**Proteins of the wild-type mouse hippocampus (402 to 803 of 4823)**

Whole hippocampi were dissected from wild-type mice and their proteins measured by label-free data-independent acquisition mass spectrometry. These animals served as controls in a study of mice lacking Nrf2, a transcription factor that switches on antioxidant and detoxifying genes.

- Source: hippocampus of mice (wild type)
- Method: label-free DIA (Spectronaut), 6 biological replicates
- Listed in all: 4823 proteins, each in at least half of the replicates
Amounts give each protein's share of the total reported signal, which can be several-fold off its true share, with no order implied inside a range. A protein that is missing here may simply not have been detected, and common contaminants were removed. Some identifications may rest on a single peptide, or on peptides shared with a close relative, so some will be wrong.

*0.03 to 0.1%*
- Acaa2 3-ketoacyl-CoA thiolase, mitochondrial
- Ak3 GTP:AMP phosphotransferase AK3, mitochondrial
- Ak4 Adenylate kinase 4, mitochondrial
- Anxa7 Annexin A7
- Arpc5 Actin-related protein 2/3 complex subunit 5
- Arpc5l Actin-related protein 2/3 complex subunit 5-like protein
- Asrgl1 Isoaspartyl peptidase/L-asparaginase
- Atic Bifunctional purine biosynthesis protein ATIC
- Atp5f1e ATP synthase F(1) complex subunit epsilon, mitochondrial
- Atp6v1f V-type proton ATPase subunit F
- Auh Methylglutaconyl-CoA hydratase, mitochondrial
- Bin1 Myc box-dependent-interacting protein 1
- Cadm3 Cell adhesion molecule 3
- Calb2 Calretinin
- Cbx3 Chromobox protein homolog 3
- Cct6a T-complex protein 1 subunit zeta
- Cfap95 Cilia- and flagella-associated protein 95
- Cmpk1 UMP-CMP kinase
- Cops4 COP9 signalosome complex subunit 4
- Coro1b Coronin-1B
- Cox7a2 Cytochrome c oxidase subunit 7A2, mitochondrial
- Ctnnd2 Catenin delta-2
- Cycs Cytochrome c, somatic
- Ddt D-dopachrome decarboxylase
- Dnm3 Dynamin-3
- Dync1i1 Cytoplasmic dynein 1 intermediate chain 1
- Dync1li1 Cytoplasmic dynein 1 light intermediate chain 1
- Ehd3 EH domain-containing protein 3
- Epb41l2 Band 4.1-like protein 2
- Eprs1 Bifunctional glutamate/proline--tRNA ligase
- Gad2 Glutamate decarboxylase 2
- Git1 ARF GTPase-activating protein GIT1
- Gnai1 Guanine nucleotide-binding protein G(i) subunit alpha-1
- Gnaz Guanine nucleotide-binding protein G(z) subunit alpha
- Grhpr Glyoxylate reductase/hydroxypyruvate reductase
- Gsta4 Glutathione S-transferase A4
- Hapln1 Hyaluronan and proteoglycan link protein 1
- Hprt1 Hypoxanthine-guanine phosphoribosyltransferase
- Hspa2 Heat shock-related 70 kDa protein 2
- Idh1 Isocitrate dehydrogenase [NADP] cytoplasmic
- Impa1 Inositol monophosphatase 1
- Ivd Isovaleryl-CoA dehydrogenase, mitochondrial
- Khsrp Far upstream element-binding protein 2
- Kiaa0513 Uncharacterized protein KIAA0513
- Lrpprc Leucine-rich PPR motif-containing protein, mitochondrial
- Lrrc7 Leucine-rich repeat-containing protein 7
- Lta4h Leukotriene A-4 hydrolase
- Map4 Microtubule-associated protein 4
- Mpp2 MAGUK p55 subfamily member 2
- Mthfd1 C-1-tetrahydrofolate synthase, cytoplasmic
- Mtpn Myotrophin
- Myl6 Myosin light polypeptide 6
- Nars1 Asparagine--tRNA ligase, cytoplasmic
- Ncl Nucleolin
- Ndufa2 NADH dehydrogenase [ubiquinone] 1 alpha subcomplex subunit 2
- Ndufa5 NADH dehydrogenase [ubiquinone] 1 alpha subcomplex subunit 5
- Ndufs8 NADH dehydrogenase [ubiquinone] iron-sulfur protein 8, mitochondrial
- Nipsnap2 Protein NipSnap homolog 2
- Ntm Neurotrimin
- Pcca Propionyl-CoA carboxylase alpha chain, mitochondrial
- Pcmt1 Protein-L-isoaspartate(D-aspartate) O-methyltransferase
- Pfkp ATP-dependent 6-phosphofructokinase, platelet type
- Pgd 6-phosphogluconate dehydrogenase, decarboxylating
- Pgp Glycerol-3-phosphate phosphatase
- Pgrmc1 Membrane-associated progesterone receptor component 1
- Pitpna Phosphatidylinositol transfer protein alpha isoform
- Ppa1 Inorganic pyrophosphatase
- Ppib Peptidyl-prolyl cis-trans isomerase B
- Ppid Peptidyl-prolyl cis-trans isomerase D
- Ppp1cb Serine/threonine-protein phosphatase PP1-beta catalytic subunit
- Prkar2b cAMP-dependent protein kinase type II-beta regulatory subunit
- Prkce Protein kinase C epsilon type
- Psma6 Proteasome subunit alpha type-6
- Psmb5 Proteasome subunit beta type-5
- Psmd2 26S proteasome non-ATPase regulatory subunit 2
- Pura Transcriptional activator protein Pur-alpha
- Pygm Glycogen phosphorylase, muscle form
- Rac1 Ras-related C3 botulinum toxin substrate 1
- Rasal1 RasGAP-activating-like protein 1
- Rhob Rho-related GTP-binding protein RhoB
- Rida 2-iminobutanoate/2-iminopropanoate deaminase
- Rpl4 Large ribosomal subunit protein uL4
- Rplp2 Large ribosomal subunit protein P2
- Rps18 Small ribosomal subunit protein uS13
- Rps3a Small ribosomal subunit protein eS1
- Rps8 Small ribosomal subunit protein eS8
- Rps9 Small ribosomal subunit protein uS4
- Rtcb RNA-splicing ligase RtcB homolog
- Ryr2 Ryanodine receptor 2
- Sars1 Serine--tRNA ligase, cytoplasmic
- Sbf1 Myotubularin-related protein 5
- Scamp1 Secretory carrier-associated membrane protein 1
- Scrn1 Secernin-1
- Septin11 Septin-11
- Septin6 Septin-6
- Shank1 SH3 and multiple ankyrin repeat domains protein 1
- Slc1a3 Excitatory amino acid transporter 1
- Srsf3 Serine/arginine-rich splicing factor 3
- Thop1 Thimet oligopeptidase
- Tmsb10 Thymosin beta-10
- Tnr Tenascin-R
- Tubb6 Tubulin beta-6 chain
- Uqcrh Cytochrome b-c1 complex subunit 6, mitochondrial
- Uqcrq Cytochrome b-c1 complex subunit 8
- Vapa Vesicle-associated membrane protein-associated protein A
- Yars1 Tyrosine--tRNA ligase, cytoplasmic

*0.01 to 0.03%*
- Abi2 Abl interactor 2
- Acad9 Complex I assembly factor ACAD9, mitochondrial
- Acadl Long-chain specific acyl-CoA dehydrogenase, mitochondrial
- Acat2 Acetyl-CoA acetyltransferase, cytosolic
- Aco1 Cytoplasmic aconitate hydratase
- Acot13 Acyl-coenzyme A thioesterase 13
- Acot7 Cytosolic acyl coenzyme A thioester hydrolase
- Acsbg1 Long-chain-fatty-acid--CoA ligase ACSBG1
- Actn2 Alpha-actinin-2
- Acyp1 Acylphosphatase-1
- Adh5 Alcohol dehydrogenase class-3
- Adss2 Adenylosuccinate synthetase isozyme 2
- Afg2a/Katnal2 ATPase family gene 2 protein homolog A
- Akap5 A-kinase anchor protein 5
- Alcam CD166 antigen
- Aldh7a1 Alpha-aminoadipic semialdehyde dehydrogenase
- Ank2 Ankyrin-2
- Anxa5 Annexin A5
- Ap1g1 AP-1 complex subunit gamma-1
- Ap3d1 AP-3 complex subunit delta-1
- Ap3m2 AP-3 complex subunit mu-2
- Apoo MICOS complex subunit Mic26
- Appl1 DCC-interacting protein 13-alpha
- Arf3/Arf1 ADP-ribosylation factor 3
- Arhgap1 Rho GTPase-activating protein 1
- Ass1 Argininosuccinate synthase
- Atp5if1 ATPase inhibitor, mitochondrial
- Atp5mg ATP synthase F(0) complex subunit g, mitochondrial
- Bcat1 Branched-chain-amino-acid aminotransferase, cytosolic
- Bphl Serine hydrolase BPHL
- Bpnt1 3'(2'),5'-bisphosphate nucleotidase 1
- Brk1 Protein BRICK1
- Bsg Basigin
- Canx Calnexin
- Caskin1 Caskin-1
- Cbr3 Carbonyl reductase [NADPH] 3
- Cd81 CD81 antigen
- Cdc37 Hsp90 co-chaperone Cdc37
- Cdc42 Cell division control protein 42 homolog
- Cdc42bpb Serine/threonine-protein kinase MRCK beta
- Cdk5 Cyclin-dependent kinase 5
- Cfl2 Cofilin-2
- Chchd3 MICOS complex subunit Mic19
- Clasp1 CLIP-associating protein 1
- Clasp2 CLIP-associating protein 2
- Clpp ATP-dependent Clp protease proteolytic subunit, mitochondrial
- Copa Coatomer subunit alpha
- Copb1 Coatomer subunit beta
- Cops2 COP9 signalosome complex subunit 2
- Cops8 COP9 signalosome complex subunit 8
- Coro2b Coronin-2B
- Csde1 Cold shock domain-containing protein E1
- Cse1l Exportin-2
- Csnk2a1 Casein kinase II subunit alpha
- Cst3 Cystatin-C
- Ctsd Cathepsin D
- Cttnbp2 Cortactin-binding protein 2
- Cyrib CYFIP-related Rac1 interactor B
- Dbnl Drebrin-like protein
- Dctn4 Dynactin subunit 4
- Ddx1 ATP-dependent RNA helicase DDX1
- Dgkg Diacylglycerol kinase gamma
- Diras2 GTP-binding protein Di-Ras2
- Dlg1 Disks large homolog 1
- Dnaja2 DnaJ homolog subfamily A member 2
- Dnm1 Dynamin-1
- Dynll2 Dynein light chain 2, cytoplasmic
- Dynlrb1 Dynein light chain roadblock-type 1
- Eea1 Early endosome antigen 1
- Eef1b Elongation factor 1-beta
- Efhd2 EF-hand domain-containing protein D2
- Eif3a Eukaryotic translation initiation factor 3 subunit A
- Eif4a1 Eukaryotic initiation factor 4A-I
- Eif4b Eukaryotic translation initiation factor 4B
- Elavl1 ELAV-like protein 1
- Epn1 Epsin-1
- Esd S-formylglutathione hydrolase
- Etfdh Electron transfer flavoprotein-ubiquinone oxidoreductase, mitochondrial
- Ezr Ezrin
- Fabp3 Fatty acid-binding protein, heart
- Farsb Phenylalanine--tRNA ligase beta subunit
- Fbxo2 F-box only protein 2
- Fkbp2 Peptidyl-prolyl cis-trans isomerase FKBP2
- Fkbp4 Peptidyl-prolyl cis-trans isomerase FKBP4
- Fus RNA-binding protein FUS
- Gad1 Glutamate decarboxylase 1
- Gap43 Neuromodulin
- Gars1 Glycine--tRNA ligase
- Gcn1 Stalled ribosome sensor GCN1
- Gdap1l1 Ganglioside-induced differentiation-associated protein 1-like 1
- Get3 ATPase GET3
- Glo1 Lactoylglutathione lyase
- Glrx Glutaredoxin-1
- Gmfb Glia maturation factor beta
- Gmps GMP synthase [glutamine-hydrolyzing]
- Gnai2 Guanine nucleotide-binding protein G(i) subunit alpha-2
- Gng12 Guanine nucleotide-binding protein G(I)/G(S)/G(O) subunit gamma-12
- Gng3 Guanine nucleotide-binding protein G(I)/G(S)/G(O) subunit gamma-3
- Gpr158 Metabotropic glycine receptor
- Gpx4 Phospholipid hydroperoxide glutathione peroxidase GPX4
- Grin2b Glutamate receptor ionotropic, NMDA 2B
- Gripap1 GRIP1-associated protein 1
- Gsk3b Glycogen synthase kinase-3 beta
- Gsr Glutathione reductase, mitochondrial
- H2ac4/H2ac6/H2ac7/… Histone H2A type 1-B
- Hagh Hydroxyacylglutathione hydrolase, mitochondrial
- Hapln4 Hyaluronan and proteoglycan link protein 4
- Hebp1 Heme-binding protein 1
- Hexb Beta-hexosaminidase subunit beta
- Hgs Hepatocyte growth factor-regulated tyrosine kinase substrate
- Hibadh 3-hydroxyisobutyrate dehydrogenase, mitochondrial
- Hnrnpa3 Heterogeneous nuclear ribonucleoprotein A3
- Hnrnph2 Heterogeneous nuclear ribonucleoprotein H2
- Hnrnpul2 Heterogeneous nuclear ribonucleoprotein U-like protein 2
- Hpcal4 Hippocalcin-like protein 4
- Hsd17b10 3-hydroxyacyl-CoA dehydrogenase type-2
- Hsd17b4 Peroxisomal multifunctional enzyme type 2
- Hyou1 Hypoxia up-regulated protein 1
- Iars2 Isoleucine--tRNA ligase, mitochondrial
- Immt MICOS complex subunit Mic60
- Iqsec1 IQ motif and SEC7 domain-containing protein 1
- Iqsec2 IQ motif and SEC7 domain-containing protein 2
- Kars1 Lysine--tRNA ligase
- Kcnab2 Voltage-gated potassium channel subunit beta-2
- Kctd12 BTB/POZ domain-containing protein KCTD12
- Kif1a Kinesin-like protein KIF1A
- Kif5c Kinesin heavy chain isoform 5C
- L1cam Neural cell adhesion molecule L1
- Lancl1 Glutathione S-transferase LANCL1
- Lancl2 LanC-like protein 2
- Lap3 Cytosol aminopeptidase
- Letm1 Mitochondrial proton/calcium exchanger protein
- Lgi1 Leucine-rich glioma-inactivated protein 1
- Lin7a Protein lin-7 homolog A
- Lin7c Protein lin-7 homolog C
- Lingo1 Leucine-rich repeat and immunoglobulin-like domain-containing nogo receptor-interacting protein 1
- Lonp1 Lon protease homolog, mitochondrial
- Lxn Latexin
- Ly6h Lymphocyte antigen 6H
- Mal2 Protein MAL2
- Mapk15 Mitogen-activated protein kinase 15
- Mapre1 Microtubule-associated protein RP/EB family member 1
- Mapre2 Microtubule-associated protein RP/EB family member 2
- Me1 NADP-dependent malic enzyme
- Mpst 3-mercaptopyruvate sulfurtransferase
- Mtatp8 ATP synthase F(0) complex subunit 8
- Mtcl3 Microtubule cross-linking factor 3
- Naxe NAD(P)H-hydrate epimerase
- Ndrg3 Protein NDRG3
- Ndufa7 NADH dehydrogenase [ubiquinone] 1 alpha subcomplex subunit 7
- Ndufb3 NADH dehydrogenase [ubiquinone] 1 beta subcomplex subunit 3
- Ndufb4 NADH dehydrogenase [ubiquinone] 1 beta subcomplex subunit 4
- Ndufb8 NADH dehydrogenase [ubiquinone] 1 beta subcomplex subunit 8, mitochondrial
- Ndufc2 NADH dehydrogenase [ubiquinone] 1 subunit C2
- Ndufs4 NADH dehydrogenase [ubiquinone] iron-sulfur protein 4, mitochondrial
- Ndufs5 NADH dehydrogenase [ubiquinone] iron-sulfur protein 5
- Ndufs6 NADH dehydrogenase [ubiquinone] iron-sulfur protein 6, mitochondrial
- Ndufs7 NADH dehydrogenase [ubiquinone] iron-sulfur protein 7, mitochondrial
- Nebl LIM zinc-binding domain-containing Nebulette
- Nme1 Nucleoside diphosphate kinase A
- Nono Non-POU domain-containing octamer-binding protein
- Nptx1 Neuronal pentraxin-1
- Nt5dc3 5'-nucleotidase domain-containing protein 3
- Nudc Nuclear migration protein nudC
- Nudt3 Diphosphoinositol polyphosphate phosphohydrolase 1
- Oat Ornithine aminotransferase, mitochondrial
- P4hb Protein disulfide-isomerase
- Pacs1 Phosphofurin acidic cluster sorting protein 1
- Pak1 Serine/threonine-protein kinase PAK 1
- Pccb Propionyl-CoA carboxylase beta chain, mitochondrial
- Pck2 Phosphoenolpyruvate carboxykinase [GTP], mitochondrial
- Pdia4 Protein disulfide-isomerase A4
- Pdia6 Protein disulfide-isomerase A6
- Pdk3 [Pyruvate dehydrogenase (acetyl-transferring)] kinase isozyme 3, mitochondrial
- Pgls 6-phosphogluconolactonase
- Pin1 Peptidyl-prolyl cis-trans isomerase NIMA-interacting 1
- Pld3 5'-3' exonuclease PLD3
- Plppr4 Phospholipid phosphatase-related protein type 4
- Pls3 Plastin-3
- Plxna1 Plexin-A1
- Plxna4 Plexin-A4
- Ppfia2 Liprin-alpha-2
- Ppp1ca Serine/threonine-protein phosphatase PP1-alpha catalytic subunit
- Ppp2r2a Serine/threonine-protein phosphatase 2A 55 kDa regulatory subunit B alpha isoform
- Ppp5c Serine/threonine-protein phosphatase 5
- Prep Prolyl endopeptidase
- Prkar2a cAMP-dependent protein kinase type II-alpha regulatory subunit
- Prkca Protein kinase C alpha type
- Prrt1 Proline-rich transmembrane protein 1
- Prxl2a Peroxiredoxin-like 2A
- Psma2 Proteasome subunit alpha type-2
- Psma3 Proteasome subunit alpha type-3
- Psma4 Proteasome subunit alpha type-4
- Psma5 Proteasome subunit alpha type-5
- Psmb1 Proteasome subunit beta type-1
- Psmb6 Proteasome subunit beta type-6
- Psmc2 26S proteasome regulatory subunit 7
- Psmc3 26S proteasome regulatory subunit 6A
- Psmc5 26S proteasome regulatory subunit 8
- Psmc6 26S proteasome regulatory subunit 10B
- Psmd1 26S proteasome non-ATPase regulatory subunit 1
- Psmd11 26S proteasome non-ATPase regulatory subunit 11
- Psmd5 26S proteasome non-ATPase regulatory subunit 5
- Pspc1 Paraspeckle component 1
- Ptbp2 Polypyrimidine tract-binding protein 2
- Ptms Parathymosin
- Ptpa Serine/threonine-protein phosphatase 2A activator
- Purb Transcriptional regulator protein Pur-beta
- Pzp Pregnancy zone protein
- Rab10 Ras-related protein Rab-10
- Rab18 Ras-related protein Rab-18
- Rab1a Ras-related protein Rab-1A
- Rab3c Ras-related protein Rab-3C
- Rab3d Ras-related protein Rab-3D
- Rad23b UV excision repair protein RAD23 homolog B
- Ranbp1 Ran-specific GTPase-activating protein
- Rapgef2 Rap guanine nucleotide exchange factor 2
- Rgs7 Regulator of G-protein signaling 7
- Rnh1 Ribonuclease inhibitor
- Rnpep Aminopeptidase B
- Rpl11 Large ribosomal subunit protein uL5
- Rpl12 Large ribosomal subunit protein uL11
- Rpl13 Large ribosomal subunit protein eL13
- Rpl5 Large ribosomal subunit protein uL18
- Rplp0 Large ribosomal subunit protein uL10
- Rpn1 Dolichyl-diphosphooligosaccharide--protein glycosyltransferase subunit 1
- Rps15a Small ribosomal subunit protein uS8
- Rps19 Small ribosomal subunit protein eS19
- Rps2 Small ribosomal subunit protein uS5
- Rps20 Small ribosomal subunit protein uS10
- Rps21 Small ribosomal subunit protein eS21
- Rps25 Small ribosomal subunit protein eS25
- Rps28 Small ribosomal subunit protein eS28
- Rps4x Small ribosomal subunit protein eS4
- Rtn3 Reticulon-3
- Ruvbl2 RuvB-like 2
- Samm50 Sorting and assembly machinery component 50 homolog
- Scamp5 Secretory carrier-associated membrane protein 5
- Sccpdh Saccharopine dehydrogenase-like oxidoreductase
- Scg2 Secretogranin-2
- Sec14l2 SEC14-like protein 2
- Sec23a Protein transport protein Sec23A
- Septin8 Septin-8
- Serpinb6 Serpin B6
- Sfxn1 Sideroflexin-1
- Sfxn5 Sideroflexin-5
- Sgta Small glutamine-rich tetratricopeptide repeat-containing protein alpha
- Sh3bgrl3 SH3 domain-binding glutamic acid-rich-like protein 3
- Slc1a2 Excitatory amino acid transporter 2
- Slc6a1 Sodium- and chloride-dependent GABA transporter 1
- Slc6a11 Sodium- and chloride-dependent GABA transporter 3
- Slc6a17 Sodium-dependent neutral amino acid transporter SLC6A17
- Smpd3 Sphingomyelin phosphodiesterase 3
- Snd1 Staphylococcal nuclease domain-containing protein 1
- Snx12 Sorting nexin-12
- Snx2 Sorting nexin-2
- Sptan1 Spectrin alpha chain, non-erythrocytic 1
- Srgap3 SLIT-ROBO Rho GTPase-activating protein 3
- Sri Sorcin
- Srsf2 Serine/arginine-rich splicing factor 2
- Strn Striatin
- Strn3 Striatin-3
- Stx12 Syntaxin-12
- Sugt1 Protein SGT1 homolog
- Syn2 Synapsin-2
- Syncrip Heterogeneous nuclear ribonucleoprotein Q
- Tardbp TAR DNA-binding protein 43
- Tcp1 T-complex protein 1 subunit alpha
- Timm13 Mitochondrial import inner membrane translocase subunit Tim13
- Timm9 Mitochondrial import inner membrane translocase subunit Tim9
- Tnks1bp1 182 kDa tankyrase-1-binding protein
- Tollip Toll-interacting protein
- Tpt1 Translationally-controlled tumor protein
- Trap1 Heat shock protein 75 kDa, mitochondrial
- Trim2 Tripartite motif-containing protein 2
- Trim3 Tripartite motif-containing protein 3
- Tst Thiosulfate sulfurtransferase
- Tufm Elongation factor Tu, mitochondrial
- Txn Thioredoxin
- Txnl1 Thioredoxin-like protein 1
- Ube2l3 Ubiquitin-conjugating enzyme E2 L3
- Ube2m NEDD8-conjugating enzyme Ubc12
- Ube2o (E3-independent) E2 ubiquitin-conjugating enzyme UBE2O
- Ufc1 Ubiquitin-fold modifier-conjugating enzyme 1
- Upf1 Regulator of nonsense transcripts 1
- Uqcr10 Cytochrome b-c1 complex subunit 9
- Usp14 Ubiquitin carboxyl-terminal hydrolase 14
- Usp9x Ubiquitin carboxyl-terminal hydrolase 9X
- Vapb Vesicle-associated membrane protein-associated protein B
- Vars1 Valine--tRNA ligase
- Vat1 Synaptic vesicle membrane protein VAT-1 homolog
- Vps13c Intermembrane lipid transfer protein VPS13C
- Vps33a Vacuolar protein sorting-associated protein 33A
- Wasl Actin nucleation-promoting factor WASL
- Xpnpep1 Xaa-Pro aminopeptidase 1
- Ywhab 14-3-3 protein beta/alpha